## Daphnia magna APZ42_017082 Signal sequence receptor subunit gamma [A0A165A1F5]

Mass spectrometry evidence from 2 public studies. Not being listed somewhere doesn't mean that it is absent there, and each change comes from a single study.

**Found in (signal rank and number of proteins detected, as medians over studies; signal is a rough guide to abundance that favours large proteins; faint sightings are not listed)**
• whole body: #690 of 4400 (1 study)
• gut: #940 of 5000 (1 study)
• whole organism: #840 of 2300 (1 study)